# DNAJB1 (DnaJ heat shock protein family (Hsp40) member B1) in Chlorocebus sabaeus

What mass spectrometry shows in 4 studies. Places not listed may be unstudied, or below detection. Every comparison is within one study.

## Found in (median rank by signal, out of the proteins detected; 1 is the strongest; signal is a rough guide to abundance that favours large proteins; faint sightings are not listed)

  Vero E6 cells: no. 530 of 5100 (2 studies, 320 to 750)
  COS-7 cells: no. 760 of 7900 (1 study)
  Vero E6 cells (Chlorocebus sabaeus with Severe acute respiratory syndrome coronavirus 2): no. 610 of 4400 (3 studies, 300 to 1500)